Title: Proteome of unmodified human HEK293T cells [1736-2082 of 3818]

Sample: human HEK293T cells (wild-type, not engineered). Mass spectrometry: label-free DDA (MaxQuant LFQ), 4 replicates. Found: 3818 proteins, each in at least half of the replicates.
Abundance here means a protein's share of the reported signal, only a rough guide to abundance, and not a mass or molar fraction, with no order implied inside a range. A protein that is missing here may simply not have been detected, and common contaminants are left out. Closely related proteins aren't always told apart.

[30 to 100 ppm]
• ACADSB – Short/branched chain specific acyl-CoA dehydrogenase, mitochondrial
• ACOT1/ACOT2 – Acyl-coenzyme A thioesterase 1
• ACOT13 – Acyl-coenzyme A thioesterase 13
• ACSL4 – Long-chain-fatty-acid--CoA ligase 4
• ACTR1B – Beta-centractin
• ADNP – Activity-dependent neuroprotector homeobox protein
• AHCYL1 – S-adenosylhomocysteine hydrolase-like protein 1
• ALDH1L2 – Mitochondrial 10-formyltetrahydrofolate dehydrogenase
• ALDH3A2 – Aldehyde dehydrogenase family 3 member A2
• ALKBH5 – RNA demethylase ALKBH5
• AMPD2 – AMP deaminase 2
• ANKHD1 – Ankyrin repeat and KH domain-containing protein 1
• ANXA4 – Annexin A4
• AP2A1 – AP-2 complex subunit alpha-1
• AP2S1 – AP-2 complex subunit sigma
• AP3M1 – AP-3 complex subunit mu-1
• ARHGAP1 – Rho GTPase-activating protein 1
• ARL1 – ADP-ribosylation factor-like protein 1
• ARL2 – ADP-ribosylation factor-like protein 2
• ARL8B – ADP-ribosylation factor-like protein 8B
• ARPC5 – Actin-related protein 2/3 complex subunit 5
• ASCC3 – Activating signal cointegrator 1 complex subunit 3
• ASH2L – Set1/Ash2 histone methyltransferase complex subunit ASH2
• ASS1 – Argininosuccinate synthase
• ATAD1 – Outer mitochondrial transmembrane helix translocase
• ATG3 – Ubiquitin-like-conjugating enzyme ATG3
• ATP5ME – ATP synthase F(0) complex subunit e, mitochondrial
• ATP6V0A1 – V-type proton ATPase 116 kDa subunit a 1
• ATP6V1G1 – V-type proton ATPase subunit G 1
• ATP6V1H – V-type proton ATPase subunit H
• AURKB – Aurora kinase B
• B2M – Beta-2-microglobulin
• BACC1 – BPTF-associated chromatin complex component 1
• BAZ1B – Tyrosine-protein kinase BAZ1B
• BDH2 – Dehydrogenase/reductase SDR family member 6
• BID – BH3-interacting domain death agonist
• BMS1 – Ribosome biogenesis protein BMS1 homolog
• CAB39 – Calcium-binding protein 39
• CADM1 – Cell adhesion molecule 1
• CAT – Catalase
• CBFB – Core-binding factor subunit beta
• CBR3 – Carbonyl reductase [NADPH] 3
• CCDC12 – Coiled-coil domain-containing protein 12
• CCDC6 – Coiled-coil domain-containing protein 6
• CCNB1 – G2/mitotic-specific cyclin-B1
• CCNT1 – Cyclin-T1
• CD276 – CD276 antigen
• CD2BP2 – CD2 antigen cytoplasmic tail-binding protein 2
• CDK11B – Cyclin-dependent kinase 11B
• CHAMP1 – Chromosome alignment-maintaining phosphoprotein 1
• CHD1L – Chromodomain-helicase-DNA-binding protein 1-like
• CHMP1A – Charged multivesicular body protein 1a
• CIAO2B – Cytosolic iron-sulfur assembly component 2B
• CIP2A – Protein CIP2A
• CISD1 – CDGSH iron-sulfur domain-containing protein 1
• CIT – Citron Rho-interacting kinase
• CKS1B – Cyclin-dependent kinases regulatory subunit 1
• CLASP2 – CLIP-associating protein 2
• CLPX – ATP-dependent clpX-like chaperone, mitochondrial
• CMAS – N-acylneuraminate cytidylyltransferase
• COASY – Bifunctional coenzyme A synthase
• COIL – Coilin
• COLGALT1 – Procollagen galactosyltransferase 1
• COPS8 – COP9 signalosome complex subunit 8
• CORO7 – Coronin-7
• CPVL – Probable serine carboxypeptidase CPVL
• CRTAP – Cartilage-associated protein
• CTPS2 – CTP synthase 2
• CTR9 – RNA polymerase-associated protein CTR9 homolog
• CUTA – Protein CutA
• CYB5A – Cytochrome b5
• DAG1 – Dystroglycan 1
• DCP1A – mRNA-decapping enzyme 1A
• DCTN3 – Dynactin subunit 3
• DCUN1D5 – DCN1-like protein 5
• DDX54 – ATP-dependent RNA helicase DDX54
• DECR1 – 2,4-dienoyl-CoA reductase [(3E)-enoyl-CoA-producing], mitochondrial
• DHCR7 – 7-dehydrocholesterol reductase
• DHRS7 – Dehydrogenase/reductase SDR family member 7
• DNAJA3 – DnaJ homolog subfamily A member 3, mitochondrial
• DNAJB11 – DnaJ homolog subfamily B member 11
• DNAJC11 – DnaJ homolog subfamily C member 11
• DNAJC3 – DnaJ homolog subfamily C member 3
• DNPEP – Aspartyl aminopeptidase
• DPF2 – Zinc finger protein ubi-d4
• DRG2 – Developmentally-regulated GTP-binding protein 2
• DYNC1LI2 – Cytoplasmic dynein 1 light intermediate chain 2
• EBP – 3-beta-hydroxysteroid-Delta(8),Delta(7)-isomerase
• EHD4 – EH domain-containing protein 4
• EPHX1 – Epoxide hydrolase 1
• EPS15L1 – Epidermal growth factor receptor substrate 15-like 1
• EXOC4 – Exocyst complex component 4
• EXOSC7 – Exosome complex component RRP42
• FAH – Fumarylacetoacetase
• FAHD2A – Oxaloacetate tautomerase FAHD2A, mitochondrial
• FANCD2 – Fanconi anemia group D2 protein
• FN3KRP – Ketosamine-3-kinase
• FOXK1 – Forkhead box protein K1
• FTO – Alpha-ketoglutarate-dependent dioxygenase FTO
• GAA – Lysosomal alpha-glucosidase
• GABARAPL2 – Gamma-aminobutyric acid receptor-associated protein-like 2
• GALNT2 – Polypeptide N-acetylgalactosaminyltransferase 2
• GAMT – Guanidinoacetate N-methyltransferase
• GAR1 – H/ACA ribonucleoprotein complex subunit 1
• GATAD2A – Transcriptional repressor p66-alpha
• GATC – Glutamyl-tRNA(Gln) amidotransferase subunit C, mitochondrial
• GBF1 – Golgi-specific brefeldin A-resistance guanine nucleotide exchange factor 1
• GEMIN4 – Gem-associated protein 4
• GIGYF2 – GRB10-interacting GYF protein 2
• GINS4 – DNA replication complex GINS protein SLD5
• GIPC1 – PDZ domain-containing protein GIPC1
• GLB1 – Beta-galactosidase
• GLDC – Glycine dehydrogenase (decarboxylating), mitochondrial
• GLG1 – Golgi apparatus protein 1
• GMDS – GDP-mannose 4,6 dehydratase
• GNE – Bifunctional UDP-N-acetylglucosamine 2-epimerase/N-acetylmannosamine kinase
• GNL1 – Guanine nucleotide-binding protein-like 1
• GPD2 – Glycerol-3-phosphate dehydrogenase, mitochondrial
• GPHN – Gephyrin
• GTF2F1 – General transcription factor IIF subunit 1
• GTF3C3 – General transcription factor 3C polypeptide 3
• GTF3C5 – General transcription factor 3C polypeptide 5
• HACD3 – Very-long-chain (3R)-3-hydroxyacyl-CoA dehydratase 3
• HAX1 – HCLS1-associated protein X-1
• HEBP1 – Heme-binding protein 1
• HEBP2 – Heme-binding protein 2
• HEXA – Beta-hexosaminidase subunit alpha
• HLA-A – HLA class I histocompatibility antigen, A alpha chain
• HMGA2 – High mobility group protein HMGI-C
• HNRNPLL – Heterogeneous nuclear ribonucleoprotein L-like
• HP1BP3 – Heterochromatin protein 1-binding protein 3
• HPF1 – Histone PARylation factor 1
• HSBP1 – Heat shock factor-binding protein 1
• ILVBL – 2-hydroxyacyl-CoA lyase 2
• IPO8 – Importin-8
• IST1 – IST1 homolog
• ITGB1 – Integrin beta-1
• JMJD6 – Bifunctional arginine demethylase and lysyl-hydroxylase JMJD6
• KDM3B – Lysine-specific demethylase 3B
• KIF20B – Kinesin-like protein KIF20B
• KIF2C – Kinesin-like protein KIF2C
• KIF4A – Chromosome-associated kinesin KIF4A
• KPNA1 – Importin subunit alpha-5
• KRI1 – Protein KRI1 homolog
• KYAT3 – Kynurenine--oxoglutarate transaminase 3
• LAMP2 – Lysosome-associated membrane glycoprotein 2
• LAMTOR1 – Ragulator complex protein LAMTOR1
• LAS1L – Ribosomal biogenesis protein LAS1L
• LASP1 – LIM and SH3 domain protein 1
• LIMA1 – LIM domain and actin-binding protein 1
• LIN28B – Protein lin-28 homolog B
• LLGL1 – Lethal(2) giant larvae protein homolog 1
• LSM1 – U6 snRNA-associated Sm-like protein LSm1
• LSM14A – Protein LSM14 homolog A
• LSM6 – U6 snRNA-associated Sm-like protein LSm6
• LSM7 – U6 snRNA-associated Sm-like protein LSm7
• LUC7L – Putative RNA-binding protein Luc7-like 1
• LYAR – Cell growth-regulating nucleolar protein
• LYPLA2 – Acyl-protein thioesterase 2
• M0QYT0 – RRM domain-containing protein
• MAP4K4 – non-specific serine/threonine protein kinase
• MAZ – Myc-associated zinc finger protein
• MFAP1 – Microfibrillar-associated protein 1
• MGST3 – Glutathione S-transferase 3, mitochondrial
• MIA3 – Transport and Golgi organization protein 1 homolog
• MIX23 – Protein MIX23
• MLEC – Malectin
• MMTAG2 – Multiple myeloma tumor-associated protein 2
• MPHOSPH10 – U3 small nucleolar ribonucleoprotein protein MPP10
• MRPL37 – Large ribosomal subunit protein mL37
• MRPL38 – Large ribosomal subunit protein mL38
• MRPL39 – Large ribosomal subunit protein mL39
• MRPL50 – Large ribosomal subunit protein mL50
• MRPL53 – Large ribosomal subunit protein mL53
• MRPS31 – Small ribosomal subunit protein mS31
• MRPS34 – Small ribosomal subunit protein mS34
• MRPS35 – Small ribosomal subunit protein mS35
• MRPS7 – Small ribosomal subunit protein uS7m
• MRPS9 – Small ribosomal subunit protein uS9m
• MSI1 – RNA-binding protein Musashi homolog 1
• MTX2 – Metaxin-2
• MYEF2 – Myelin expression factor 2
• MYH14 – Myosin-14
• MYL1/MYL3 – Myosin light chain 1/3, skeletal muscle isoform
• MYO1B – Unconventional myosin-Ib
• NAA25 – N-alpha-acetyltransferase 25, NatB auxiliary subunit
• NCAPD3 – Condensin-2 complex subunit D3
• NCOA5 – Nuclear receptor coactivator 5
• NDRG3 – Protein NDRG3
• NDUFA13 – NADH dehydrogenase [ubiquinone] 1 alpha subcomplex subunit 13
• NDUFAF4 – NADH dehydrogenase [ubiquinone] 1 alpha subcomplex assembly factor 4
• NDUFB9 – NADH dehydrogenase [ubiquinone] 1 beta subcomplex subunit 9
• NDUFV2 – NADH dehydrogenase [ubiquinone] flavoprotein 2, mitochondrial
• NELFB – Negative elongation factor B
• NIF3L1 – NIF3-like protein 1
• NIFK – MKI67 FHA domain-interacting nucleolar phosphoprotein
• NLN – Neurolysin, mitochondrial
• NOB1 – RNA-binding protein NOB1
• NOL6 – Nucleolar protein 6
• NOL9 – Polynucleotide 5'-hydroxyl-kinase NOL9
• NOSIP – Nitric oxide synthase-interacting protein
• NSDHL – Sterol-4-alpha-carboxylate 3-dehydrogenase, decarboxylating
• NT5DC2 – 5'-nucleotidase domain-containing protein 2
• NUDCD2 – NudC domain-containing protein 2
• NUP37 – Nucleoporin Nup37
• NUP54 – Nucleoporin p54
• NUP85 – Nuclear pore complex protein Nup85
• NXF1 – Nuclear RNA export factor 1
• OPA1 – Dynamin-like GTPase OPA1, mitochondrial
• OSGEP – tRNA N6-adenosine threonylcarbamoyltransferase
• P3H1 – Prolyl 3-hydroxylase 1
• P4HA2 – Prolyl 4-hydroxylase subunit alpha-2
• PAF1 – RNA polymerase II-associated factor 1 homolog
• PANK4 – 4'-phosphopantetheine phosphatase
• PDCD10 – Programmed cell death protein 10
• PDLIM5 – PDZ and LIM domain protein 5
• PEF1 – Peflin
• PELO – Protein pelota homolog
• PGRMC2 – Membrane-associated progesterone receptor component 2
• PICALM – Phosphatidylinositol-binding clathrin assembly protein
• PLCG1 – 1-phosphatidylinositol 4,5-bisphosphate phosphodiesterase gamma-1
• PLPBP – Pyridoxal phosphate homeostasis protein
• PLRG1 – Pleiotropic regulator 1
• PLS1 – Plastin-1
• PMVK – Phosphomevalonate kinase
• PNO1 – RNA-binding protein PNO1
• POFUT1 – GDP-fucose protein O-fucosyltransferase 1
• POLA1 – DNA polymerase alpha catalytic subunit
• POLR2C – DNA-directed RNA polymerase II subunit RPB3
• POLR2H – DNA-directed RNA polymerases I, II, and III subunit RPABC3
• POLR3A – DNA-directed RNA polymerase III subunit RPC1
• PPFIA1 – Liprin-alpha-1
• PPIL1 – Peptidyl-prolyl cis-trans isomerase-like 1
• PPM1F – Protein phosphatase 1F
• PPP1R2/PPP1R2B – Protein phosphatase inhibitor 2
• PPP1R7 – Protein phosphatase 1 regulatory subunit 7
• PPP4R3A – Serine/threonine-protein phosphatase 4 regulatory subunit 3A
• PPT1 – Palmitoyl-protein thioesterase 1
• PQBP1 – Polyglutamine-binding protein 1
• PRC1 – Protein regulator of cytokinesis 1
• PRIM1 – DNA primase small subunit
• PRIM2 – DNA primase large subunit
• PRKAG1 – 5'-AMP-activated protein kinase subunit gamma-1
• PRKRA – Interferon-inducible double-stranded RNA-dependent protein kinase activator A
• PRPF3 – U4/U6 small nuclear ribonucleoprotein Prp3
• PRPF38B – Pre-mRNA-splicing factor 38B
• PRPSAP1 – Phosphoribosyl pyrophosphate synthase-associated protein 1
• PSAP – Prosaposin
• PSMG1 – Proteasome assembly chaperone 1
• PTCD3 – Small ribosomal subunit protein mS39
• PTPN1 – Tyrosine-protein phosphatase non-receptor type 1
• PUM1 – Pumilio homolog 1
• PUS7 – Pseudouridylate synthase 7 homolog
• PWP1 – Periodic tryptophan protein 1 homolog
• PYM1 – Partner of Y14 and mago
• QRICH1 – Transcriptional regulator QRICH1
• QTRT2 – Queuine tRNA-ribosyltransferase accessory subunit 2
• RAB10 – Ras-related protein Rab-10
• RAB13 – Ras-related protein Rab-13
• RAB3GAP1 – Rab3 GTPase-activating protein catalytic subunit
• RAB8A – Ras-related protein Rab-8A
• RAP1A – Ras-related protein Rap-1A
• RAP1GDS1 – Rap1 GTPase-GDP dissociation stimulator 1
• RBM22 – Pre-mRNA-splicing factor RBM22
• RBM42 – RNA-binding protein 42
• RBX1 – E3 ubiquitin-protein ligase RBX1
• RELA – Transcription factor p65
• RIDA – 2-iminobutanoate/2-iminopropanoate deaminase
• RNASEH2A – Ribonuclease H2 subunit A
• RNASEH2C – Ribonuclease H2 subunit C
• RPF2 – Ribosome production factor 2 homolog
• RPL7L1 – Ribosomal protein uL30-like
• RRP15 – RRP15-like protein
• RTF1 – RNA polymerase-associated protein RTF1 homolog
• RTN3 – Reticulon-3
• RUFY1 – RUN and FYVE domain-containing protein 1
• SCAMP2 – Secretory carrier-associated membrane protein 2
• SCO1 – Protein SCO1 homolog, mitochondrial
• SDF2L1 – Stromal cell-derived factor 2-like protein 1
• SEC11A – Signal peptidase complex catalytic subunit SEC11A
• SEC61B – Protein transport protein Sec61 subunit beta
• SEH1L – Nucleoporin SEH1
• SEPTIN8 – Septin-8
• SF3B4 – Splicing factor 3B subunit 4
• SH3BGRL3 – SH3 domain-binding glutamic acid-rich-like protein 3
• SH3GLB2 – Endophilin-B2
• SHMT1 – Serine hydroxymethyltransferase, cytosolic
• SKIC2 – Superkiller complex protein 2
• SKIC3 – Superkiller complex protein 3
• SLC25A4 – ADP/ATP translocase 1
• SLC4A1AP – Kanadaptin
• SLC7A1 – High affinity cationic amino acid transporter 1
• SLTM – SAFB-like transcription modulator
• SMARCA1 – SWI/SNF-related matrix-associated actin-dependent regulator of chromatin subfamily A member 1
• SMARCB1 – SWI/SNF-related matrix-associated actin-dependent regulator of chromatin subfamily B member 1
• SMARCC2 – SWI/SNF complex subunit SMARCC2
• SMARCE1 – SWI/SNF-related matrix-associated actin-dependent regulator of chromatin subfamily E member 1
• SNAP29 – Synaptosomal-associated protein 29
• SNX27 – Sorting nexin-27
• SPART – Spartin
• SPCS2 – Signal peptidase complex subunit 2
• STAMBP – STAM-binding protein
• STRN – Striatin
• STT3B – Dolichyl-diphosphooligosaccharide--protein glycosyltransferase subunit STT3B
• STX12 – Syntaxin-12
• STX7 – Syntaxin-7
• STXBP1 – Syntaxin-binding protein 1
• SYNE1 – Nesprin-1
• TASOR2 – Protein TASOR 2
• TBC1D15 – TBC1 domain family member 15
• TICAM2/TMED7 – TIR domain-containing adapter molecule 2
• TJP1 – Tight junction protein 1
• TK1 – Thymidine kinase, cytosolic
• TMA16 – Translation machinery-associated protein 16
• TNPO3 – Transportin-3
• TOMM40 – Mitochondrial import receptor subunit TOM40 homolog
• TOR1AIP1 – Torsin-1A-interacting protein 1
• TPM1 – Tropomyosin alpha-1 chain
• TRIM33 – E3 ubiquitin-protein ligase TRIM33
• TRIP12 – E3 ubiquitin-protein ligase TRIP12
• TRIR – Telomerase RNA component interacting RNase
• TRMT1L – tRNA (guanine(27)-N(2))-dimethyltransferase
• TUBB4A – Tubulin beta-4A chain
• TUBGCP2 – Gamma-tubulin complex component 2
• TWF1 – Twinfilin-1
• UAP1 – UDP-N-acetylhexosamine pyrophosphorylase
• UBE2T – Ubiquitin-conjugating enzyme E2 T
• UBFD1 – Ubiquitin domain-containing protein UBFD1
• UBL4A – Ubiquitin-like protein 4A
• UBLCP1 – Ubiquitin-like domain-containing CTD phosphatase 1
• UFD1 – Ubiquitin recognition factor in ER-associated degradation protein 1
• UFL1 – E3 UFM1-protein ligase 1
• UGDH – UDP-glucose 6-dehydrogenase
• UPF3B – Regulator of nonsense transcripts 3B
• UQCR10 – Cytochrome b-c1 complex subunit 9
• USP24 – Ubiquitin carboxyl-terminal hydrolase 24
• UTP20 – Small subunit processome component 20 homolog
• WDR26 – WD repeat-containing protein 26
• WDR44 – WD repeat-containing protein 44
• WDR48 – WD repeat-containing protein 48
• WTAP – Pre-mRNA-splicing regulator WTAP
• XAB2 – Pre-mRNA-splicing factor SYF1
• YARS2 – Tyrosine--tRNA ligase, mitochondrial
• YKT6 – Synaptobrevin homolog YKT6
• YY1 – Transcriptional repressor protein YY1
• ZNF638 – Zinc finger protein 638
• ZNF703 – Zinc finger protein 703